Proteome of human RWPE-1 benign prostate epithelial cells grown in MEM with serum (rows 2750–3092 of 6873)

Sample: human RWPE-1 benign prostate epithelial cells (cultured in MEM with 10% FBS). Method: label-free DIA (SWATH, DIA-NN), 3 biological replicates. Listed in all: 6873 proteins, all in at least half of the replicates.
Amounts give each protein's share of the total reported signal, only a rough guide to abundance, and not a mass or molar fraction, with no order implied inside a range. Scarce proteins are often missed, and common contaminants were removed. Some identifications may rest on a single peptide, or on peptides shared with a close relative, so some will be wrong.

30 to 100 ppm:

| gene | description |
| --- | --- |
| AAAS | Aladin |
| AARSD1 | Alanyl-tRNA editing protein Aarsd1 |
| AATF | Protein AATF |
| ABCF3 | ATP-binding cassette sub-family F member 3 |
| ABHD11 | sn-1-specific diacylglycerol lipase ABHD11 |
| ACAD11 | Acyl-CoA dehydrogenase family member 11 |
| ACSF3 | Malonate--CoA ligase ACSF3, mitochondrial |
| ADISSP | Adipose-secreted signaling protein |
| ADSL | Adenylosuccinate lyase |
| AFG2A | ATPase family gene 2 protein homolog A |
| AGTRAP | Type-1 angiotensin II receptor-associated protein |
| AKAP13 | A-kinase anchor protein 13 |
| ALG2 | Alpha-1,3/1,6-mannosyltransferase ALG2 |
| ALG8 | Dolichyl pyrophosphate Glc1Man9GlcNAc2 alpha-1,3-glucosyltransferase |
| ALPP | Alkaline phosphatase, placental type |
| ANAPC1 | Anaphase-promoting complex subunit 1 |
| ANAPC7 | Anaphase-promoting complex subunit 7 |
| ANK3 | Ankyrin-3 |
| ANKZF1 | tRNA endonuclease ANKZF1 |
| AP1M2 | AP-1 complex subunit mu-2 |
| APTX | Aprataxin |
| ARHGAP17 | Rho GTPase-activating protein 17 |
| ARID1A | AT-rich interactive domain-containing protein 1A |
| ARPP19 | cAMP-regulated phosphoprotein 19 |
| ATP6AP2 | Renin receptor |
| ATP6V1D | V-type proton ATPase subunit D |
| ATPAF1 | ATP synthase mitochondrial F1 complex assembly factor 1 |
| BAK1 | Bcl-2 homologous antagonist/killer |
| BCL7C | B-cell CLL/lymphoma 7 protein family member C |
| BNIP1 | Vesicle transport protein SEC20 |
| BOLA3 | BolA-like protein 3 |
| BRD4 | Bromodomain-containing protein 4 |
| BUD23 | 18S rRNA (guanine-N(7))-methyltransferase |
| CARM1 | Histone-arginine methyltransferase CARM1 |
| CARS2 | Probable cysteine--tRNA ligase, mitochondrial |
| CASP1 | Caspase-1 |
| CASP3 | Caspase-3 |
| CASP8 | Caspase-8 |
| CD151 | CD151 antigen |
| CD46 | Membrane cofactor protein |
| CDC123 | Translation initiation factor eIF2 assembly protein |
| CDC23 | Cell division cycle protein 23 homolog |
| CDK4 | Cyclin-dependent kinase 4 |
| CFDP1 | Craniofacial development protein 1 |
| CHAMP1 | Chromosome alignment-maintaining phosphoprotein 1 |
| CHD8 | Chromodomain-helicase-DNA-binding protein 8 |
| CHP1 | Calcineurin B homologous protein 1 |
| CHURC1 | Protein Churchill |
| CNOT3 | CCR4-NOT transcription complex subunit 3 |
| CNOT9 | CCR4-NOT transcription complex subunit 9 |
| CNPY3 | Protein canopy homolog 3 |
| COA3 | Cytochrome c oxidase assembly factor 3 homolog, mitochondrial |
| COG4 | Conserved oligomeric Golgi complex subunit 4 |
| COG8 | Conserved oligomeric Golgi complex subunit 8 |
| COPS7A | COP9 signalosome complex subunit 7a |
| COX15 | Heme A synthase COX15 |
| CRNKL1 | Crooked neck-like protein 1 |
| CROT | Peroxisomal carnitine O-octanoyltransferase |
| CRTAP | Cartilage-associated protein |
| CRYBG2 | Beta/gamma crystallin domain-containing protein 2 |
| CTR9 | RNA polymerase-associated protein CTR9 homolog |
| CTSH | Pro-cathepsin H |
| CWC27 | Spliceosome-associated protein CWC27 homolog |
| CWF19L2 | CWF19-like protein 2 |
| CYB5R4 | Cytochrome b5 reductase 4 |
| DBN1 | Drebrin |
| DCAF13 | DDB1- and CUL4-associated factor 13 |
| DCUN1D5 | DCN1-like protein 5 |
| DDRGK1 | DDRGK domain-containing protein 1 |
| DDX20 | Probable ATP-dependent RNA helicase DDX20 |
| DDX41 | Probable ATP-dependent RNA helicase DDX41 |
| DDX51 | ATP-dependent RNA helicase DDX51 |
| DERA | Deoxyribose-phosphate aldolase |
| DERL2 | Derlin-2 |
| DERPC | Decreased expression in renal and prostate cancer protein |
| DHPS | Deoxyhypusine synthase |
| DHX29 | ATP-dependent RNA helicase DHX29 |
| DHX36 | ATP-dependent DNA/RNA helicase DHX36 |
| DLGAP4 | Disks large-associated protein 4 |
| DNAAF5 | Dynein axonemal assembly factor 5 |
| DNAH11 | Dynein axonemal heavy chain 11 |
| DNAJC2 | DnaJ homolog subfamily C member 2 |
| DPP9 | Dipeptidyl peptidase 9 |
| DSG2 | Desmoglein-2 |
| ECD | Protein ecdysoneless homolog |
| ECSIT | Evolutionarily conserved signaling intermediate in Toll pathway, mitochondrial |
| EFL1 | Elongation factor-like GTPase 1 |
| EHBP1 | EH domain-binding protein 1 |
| EIF1B/EIF1 | Eukaryotic translation initiation factor 1b |
| ELAVL2 | ELAV-like protein 2 |
| ELMO3 | Engulfment and cell motility protein 3 |
| ELMOD2 | ELMO domain-containing protein 2 |
| EMC6 | ER membrane protein complex subunit 6 |
| ENDOD1 | Endonuclease domain-containing 1 protein |
| ENY2 | Transcription and mRNA export factor ENY2 |
| EPS15L1 | Epidermal growth factor receptor substrate 15-like 1 |
| EVPL | Envoplakin |
| EXOC2 | Exocyst complex component 2 |
| EXOC3 | Exocyst complex component 3 |
| EXOC7 | Exocyst complex component 7 |
| EXOC8 | Exocyst complex component 8 |
| FAF1 | FAS-associated factor 1 |
| FAM114A2 | Protein FAM114A2 |
| FAM169A | Soluble lamin-associated protein of 75 kDa |
| FBLIM1 | Filamin-binding LIM protein 1 |
| FBXL18 | F-box/LRR-repeat protein 18 |
| FNTA | Protein farnesyltransferase/geranylgeranyltransferase type-1 subunit alpha |
| FOXK1 | Forkhead box protein K1 |
| FPGS | Folylpolyglutamate synthase, mitochondrial |
| FXN | Frataxin, mitochondrial |
| FXR2 | RNA-binding protein FXR2 |
| GATB | Glutamyl-tRNA(Gln) amidotransferase subunit B, mitochondrial |
| GLRX5 | Glutaredoxin-related protein 5, mitochondrial |
| GLYR1 | Cytokine-like nuclear factor N-PAC |
| GMDS | GDP-mannose 4,6 dehydratase |
| GNPDA2 | Glucosamine-6-phosphate deaminase 2 |
| GOLGA2 | Golgin subfamily A member 2 |
| GOLM1 | Golgi membrane protein 1 |
| GOLT1B | Vesicle transport protein GOT1B |
| GOPC | Golgi-associated PDZ and coiled-coil motif-containing protein |
| GOSR2 | Golgi SNAP receptor complex member 2 |
| GPD1L | Glycerol-3-phosphate dehydrogenase 1-like protein |
| GPX8 | Probable glutathione peroxidase 8 |
| GRIPAP1 | GRIP1-associated protein 1 |
| GTF2A1 | Transcription initiation factor IIA subunit 1 |
| GTF2A2 | Transcription initiation factor IIA subunit 2 |
| HBS1L | HBS1-like protein |
| HCCS | Holocytochrome c-type synthase |
| HDHD3 | Haloacid dehalogenase-like hydrolase domain-containing protein 3 |
| HIP1R | Huntingtin-interacting protein 1-related protein |
| HLA-B | HLA class I histocompatibility antigen, B alpha chain |
| HOOK1 | Protein Hook homolog 1 |
| HSD17B8 | (3R)-3-hydroxyacyl-CoA dehydrogenase |
| IAH1 | Isoamyl acetate-hydrolyzing esterase 1 homolog |
| IGF2R | Cation-independent mannose-6-phosphate receptor |
| ILKAP | Integrin-linked kinase-associated serine/threonine phosphatase 2C |
| INF2 | Inverted formin-2 |
| IPO11 | Importin-11 |
| IPO8 | Importin-8 |
| ITCH | E3 ubiquitin-protein ligase Itchy homolog |
| ITPR3 | Inositol 1,4,5-trisphosphate-gated calcium channel ITPR3 |
| JAGN1 | Protein jagunal homolog 1 |
| JMJD6 | Bifunctional arginine demethylase and lysyl-hydroxylase JMJD6 |
| JPT1 | Jupiter microtubule associated homolog 1 |
| KCTD12 | BTB/POZ domain-containing protein KCTD12 |
| KDM3B | Lysine-specific demethylase 3B |
| KGD4 | Alpha-ketoglutarate dehydrogenase component 4 |
| KPNA4 | Importin subunit alpha-3 |
| KRR1 | KRR1 small subunit processome component homolog |
| LAMC1 | Laminin subunit gamma-1 |
| LAMTOR2 | Ragulator complex protein LAMTOR2 |
| LARP4B | La-related protein 4B |
| LCP1 | Plastin-2 |
| LDLR | Low-density lipoprotein receptor |
| LHPP | Phospholysine phosphohistidine inorganic pyrophosphate phosphatase |
| LIMS1 | LIM and senescent cell antigen-like-containing domain protein 1 |
| LMAN2L | VIP36-like protein |
| LNPK | Endoplasmic reticulum junction formation protein lunapark |
| LPP | Lipoma-preferred partner |
| LRP10 | Low-density lipoprotein receptor-related protein 10 |
| LRPAP1 | Alpha-2-macroglobulin receptor-associated protein |
| LRRC20 | Leucine-rich repeat-containing protein 20 |
| LSM12 | Protein LSM12 |
| LUC7L3 | Luc7-like protein 3 |
| MAD2L1 | Mitotic spindle assembly checkpoint protein MAD2A |
| MAN1B1 | Endoplasmic reticulum mannosyl-oligosaccharide 1,2-alpha-mannosidase |
| MANF | Mesencephalic astrocyte-derived neurotrophic factor |
| MARK1 | Serine/threonine-protein kinase MARK1 |
| MARK2 | Serine/threonine-protein kinase MARK2 |
| MARS2 | Methionine--tRNA ligase, mitochondrial |
| MBOAT7 | Membrane-bound acylglycerophosphatidylinositol O-acyltransferase MBOAT7 |
| MCEE | Methylmalonyl-CoA epimerase, mitochondrial |
| ME1 | NADP-dependent malic enzyme |
| MED17 | Mediator of RNA polymerase II transcription subunit 17 |
| MGAT1 | Alpha-1,3-mannosyl-glycoprotein 2-beta-N-acetylglucosaminyltransferase |
| MGAT2 | Alpha-1,6-mannosyl-glycoprotein 2-beta-N-acetylglucosaminyltransferase |
| MIA2 | Melanoma inhibitory activity protein 2 |
| MIPEP | Mitochondrial intermediate peptidase |
| MOB4 | MOB-like protein phocein |
| MOCS3 | Adenylyltransferase and sulfurtransferase MOCS3 |
| MOSPD2 | Motile sperm domain-containing protein 2 |
| MOV10 | Helicase MOV-10 |
| MPZL1 | Myelin protein zero-like protein 1 |
| MRPL14 | Large ribosomal subunit protein uL14m |
| MRPL18 | Large ribosomal subunit protein uL18m |
| MRPL2 | Large ribosomal subunit protein uL2m |
| MRPL27 | Large ribosomal subunit protein bL27m |
| MRPL40 | Large ribosomal subunit protein mL40 |
| MRPL48 | Large ribosomal subunit protein mL48 |
| MRPL54 | Large ribosomal subunit protein mL54 |
| MRPS10 | Small ribosomal subunit protein uS10m |
| MRPS33 | Small ribosomal subunit protein mS33 |
| MSH3 | DNA mismatch repair protein Msh3 |
| MTA3 | Metastasis-associated protein MTA3 |
| MTIF2 | Translation initiation factor IF-2, mitochondrial |
| MTX3 | Metaxin-3 |
| MYADM | Myeloid-associated differentiation marker |
| MYEF2 | Myelin expression factor 2 |
| NAA25 | N-alpha-acetyltransferase 25, NatB auxiliary subunit |
| NAXD | ATP-dependent (S)-NAD(P)H-hydrate dehydratase |
| NCAPD2 | Condensin complex subunit 1 |
| NDUFB8 | NADH dehydrogenase [ubiquinone] 1 beta subcomplex subunit 8, mitochondrial |
| NDUFS4 | NADH dehydrogenase [ubiquinone] iron-sulfur protein 4, mitochondrial |
| NDUFS6 | NADH dehydrogenase [ubiquinone] iron-sulfur protein 6, mitochondrial |
| NECTIN1 | Nectin-1 |
| NEK9 | Serine/threonine-protein kinase Nek9 |
| NELFCD | Negative elongation factor C/D |
| NENF | Neudesin |
| NFKB1 | Nuclear factor NF-kappa-B p105 subunit |
| NIPSNAP1 | Protein NipSnap homolog 1 |
| NME2P1 | Putative nucleoside diphosphate kinase |
| NMRAL1 | NmrA-like family domain-containing protein 1 |
| NOL6 | Nucleolar protein 6 |
| NOL9 | Polynucleotide 5'-hydroxyl-kinase NOL9 |
| NOP10 | H/ACA ribonucleoprotein complex subunit 3 |
| NPLOC4 | Nuclear protein localization protein 4 homolog |
| NR3C1 | Glucocorticoid receptor |
| NSA2 | Ribosome biogenesis protein NSA2 homolog |
| NTPCR | Cancer-related nucleoside-triphosphatase |
| NUBPL | Iron-sulfur cluster transfer protein NUBPL |
| NUDT16 | U8 snoRNA-decapping enzyme |
| NUP43 | Nucleoporin Nup43 |
| NUP58 | Nucleoporin p58/p45 |
| NUP62 | Nuclear pore glycoprotein p62 |
| OPLAH | 5-oxoprolinase |
| PALM2AKAP2 | PALM2-AKAP2 fusion protein |
| PAPOLA | Poly(A) polymerase alpha |
| PAPSS2 | Bifunctional 3'-phosphoadenosine 5'-phosphosulfate synthase 2 |
| PCYT2 | Ethanolamine-phosphate cytidylyltransferase |
| PDE12 | 2',5'-phosphodiesterase 12 |
| PDP1 | [Pyruvate dehydrogenase [acetyl-transferring]]-phosphatase 1, mitochondrial |
| PELO | Protein pelota homolog |
| PHF6 | PHD finger protein 6 |
| PIGK | GPI-anchor transamidase |
| PIN4 | Peptidyl-prolyl cis-trans isomerase NIMA-interacting 4 |
| PKN2 | Serine/threonine-protein kinase N2 |
| PLCD3 | 1-phosphatidylinositol 4,5-bisphosphate phosphodiesterase delta-3 |
| PLEKHA1 | Pleckstrin homology domain-containing family A member 1 |
| PLEKHA6 | Pleckstrin homology domain-containing family A member 6 |
| PLEKHF1 | Pleckstrin homology domain-containing family F member 1 |
| PLOD1 | Procollagen-lysine,2-oxoglutarate 5-dioxygenase 1 |
| PNISR | Arginine/serine-rich protein PNISR |
| POLD2 | DNA polymerase delta subunit 2 |
| POLR3C | DNA-directed RNA polymerase III subunit RPC3 |
| PPM1A | Protein phosphatase 1A |
| PPP4R1 | Serine/threonine-protein phosphatase 4 regulatory subunit 1 |
| PRAF2 | PRA1 family protein 2 |
| PRPF38A | Pre-mRNA-splicing factor 38A |
| PRPSAP1 | Phosphoribosyl pyrophosphate synthase-associated protein 1 |
| PSIP1 | PC4 and SFRS1-interacting protein |
| PSME3IP1 | PSME3-interacting protein |
| PTDSS1 | Phosphatidylserine synthase 1 |
| PTER | N-acetyltaurine hydrolase |
| PTPN6 | Tyrosine-protein phosphatase non-receptor type 6 |
| Q6ZSR9 | Uncharacterized protein FLJ45252 |
| QSOX1 | Sulfhydryl oxidase 1 |
| RAB27A | Ras-related protein Rab-27A |
| RAB5A | Ras-related protein Rab-5A |
| RAB7B | Ras-related protein Rab-7b |
| RARS2 | Probable arginine--tRNA ligase, mitochondrial |
| RBBP9 | Serine hydrolase RBBP9 |
| RBM27 | RNA-binding protein 27 |
| RELA | Transcription factor p65 |
| RFC1 | Replication factor C subunit 1 |
| RGPD3 | RanBP2-like and GRIP domain-containing protein 3 |
| RGS10 | Regulator of G-protein signaling 10 |
| RNASEH2A | Ribonuclease H2 subunit A |
| RNASEH2C | Ribonuclease H2 subunit C |
| RNF149 | E3 ubiquitin-protein ligase RNF149 |
| RNF40 | E3 ubiquitin-protein ligase BRE1B |
| RNF5 | E3 ubiquitin-protein ligase RNF5 |
| ROCK1 | Rho-associated protein kinase 1 |
| RPL37A | Large ribosomal subunit protein eL43 |
| RPS6KA5 | Ribosomal protein S6 kinase alpha-5 |
| RPUSD3 | Mitochondrial mRNA pseudouridine synthase RPUSD3 |
| RRP1B | Ribosomal RNA processing protein 1 homolog B |
| RTF1 | RNA polymerase-associated protein RTF1 homolog |
| RXRA | Retinoic acid receptor RXR-alpha |
| SBNO1 | Protein strawberry notch homolog 1 |
| SCYL1 | N-terminal kinase-like protein |
| SDAD1 | Protein SDA1 homolog |
| SELENOT | Thioredoxin reductase-like selenoprotein T |
| SFXN4 | Sideroflexin-4 |
| SH3PXD2B | SH3 and PX domain-containing protein 2B |
| SLAIN2 | SLAIN motif-containing protein 2 |
| SLC25A15 | Mitochondrial ornithine transporter 1 |
| SLC31A1 | High affinity copper uptake protein 1 |
| SLC38A2 | Sodium-coupled neutral amino acid symporter 2 |
| SLC44A1 | Choline transporter-like protein 1 |
| SLC52A2 | Solute carrier family 52, riboflavin transporter, member 2 |
| SLC7A6 | Y+L amino acid transporter 2 |
| SLFN5 | Schlafen family member 5 |
| SMC4 | Structural maintenance of chromosomes protein 4 |
| SNCA | Alpha-synuclein |
| SNX8 | Sorting nexin-8 |
| SPATS2 | Spermatogenesis-associated serine-rich protein 2 |
| SRXN1 | Sulfiredoxin-1 |
| SSH3 | Protein phosphatase Slingshot homolog 3 |
| STK26 | Serine/threonine-protein kinase 26 |
| STRN3 | Striatin-3 |
| STX8 | Syntaxin-8 |
| TANC1 | Protein TANC1 |
| TAOK3 | Serine/threonine-protein kinase TAO3 |
| TBCC | Tubulin-specific chaperone C |
| TELO2 | Telomere length regulation protein TEL2 homolog |
| TERF2IP | Telomeric repeat-binding factor 2-interacting protein 1 |
| TFAP2A | Transcription factor AP-2-alpha |
| TFB2M | Dimethyladenosine transferase 2, mitochondrial |
| THG1L | Probable tRNA(His) guanylyltransferase |
| THOC5 | THO complex subunit 5 |
| TOE1 | Target of EGR1 protein 1 |
| TOM1L1 | TOM1-like protein 1 |
| TP53BP1 | TP53-binding protein 1 |
| TPD52L1 | Tumor protein D53 |
| TRA2A | Transformer-2 protein homolog alpha |
| TRAF2 | TNF receptor-associated factor 2 |
| TRAPPC1 | Trafficking protein particle complex subunit 1 |
| TRAPPC4 | Trafficking protein particle complex subunit 4 |
| TRIP6 | Thyroid receptor-interacting protein 6 |
| TSSC4 | U5 small nuclear ribonucleoprotein TSSC4 |
| TST | Thiosulfate sulfurtransferase |
| TUFT1 | Tuftelin |
| UBAP1 | Ubiquitin-associated protein 1 |
| UBE2C | Ubiquitin-conjugating enzyme E2 C |
| UBE2O | (E3-independent) E2 ubiquitin-conjugating enzyme |
| UBFD1 | Ubiquitin domain-containing protein UBFD1 |
| UBQLN4 | Ubiquilin-4 |
| UBXN4 | UBX domain-containing protein 4 |
| UCK2 | Uridine-cytidine kinase 2 |
| USP9X | Ubiquitin carboxyl-terminal hydrolase 9X |
| UTP18 | U3 small nucleolar RNA-associated protein 18 homolog |
| VPS13A | Intermembrane lipid transfer protein VPS13A |
| VPS18 | Vacuolar protein sorting-associated protein 18 homolog |
| VPS28 | Vacuolar protein sorting-associated protein 28 homolog |
| WASL | Actin nucleation-promoting factor WASL |
| WDR12 | Ribosome biogenesis protein WDR12 |
| WDR3 | WD repeat-containing protein 3 |
| YAP1 | Transcriptional coactivator YAP1 |
| YIF1A | Protein YIF1A |
| YTHDC1 | YTH domain-containing protein 1 |
| ZC3H14 | Zinc finger CCCH domain-containing protein 14 |
| ZC3H7A | Zinc finger CCCH domain-containing protein 7A |
| ZCCHC8 | Zinc finger CCHC domain-containing protein 8 |